Neurospora crassa Threonine dehydratase (NCU02450) [V5IKE2]

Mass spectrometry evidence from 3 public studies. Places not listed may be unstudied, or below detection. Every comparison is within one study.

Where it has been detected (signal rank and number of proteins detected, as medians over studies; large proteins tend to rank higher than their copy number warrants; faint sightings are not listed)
mycelium  no. 800 of 3600 (1 study)
cultured cells  no. 780 of 3200 (2 studies, 550 to 1000)
conidia  no. 1400 of 3600 (1 study)